D19B (D19B), Drosophila melanogaster

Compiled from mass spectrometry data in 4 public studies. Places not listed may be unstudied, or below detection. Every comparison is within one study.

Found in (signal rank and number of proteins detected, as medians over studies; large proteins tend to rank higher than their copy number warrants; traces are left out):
- prepupa — #4000 of 6900 (1 study)

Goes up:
- Drosophila S2R+ cells; Fl(2)d knockdown vs lacZ control knockdown: 3.1× (n=4)

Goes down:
- dissected guts of adult female Drosophila melanogaster; P. entomophila infection (16 h) vs uninfected: 3.1× (n=5)

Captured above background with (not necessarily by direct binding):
- DNA pull-downs of in vitro assembled chromatin from Drosophila melanogaster embryo extract incubated with adult head nuclear extract; meta-loop anchor L24_A28 DNA vs control DNA pull-down: 2.4× (n=3)